Title: PP_0740 Transcriptional regulator, MerR family in Pseudomonas putida [Q88PV8]

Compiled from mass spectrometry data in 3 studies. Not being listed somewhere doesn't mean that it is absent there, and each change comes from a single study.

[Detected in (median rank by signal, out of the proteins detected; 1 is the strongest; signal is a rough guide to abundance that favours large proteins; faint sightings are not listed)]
  cultured cells | #2200 of 3700 (1 study)

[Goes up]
  24 h vs 8 h in deepwell plates — Pseudomonas putida KT2440 engineered strain 2595 — quantified only in deepwell 24 h (n=3)
  48 h vs 8 h in deepwell plates — Pseudomonas putida KT2440 engineered strain 2595 — quantified only in deepwell 48 h (n=3)
  acetate vs glucose as sole carbon source — rhamnolipid-producing Pseudomonas putida JAG1 (KT2440 derivative) cells grown in M9 mineral medium — 1.6× (n=5)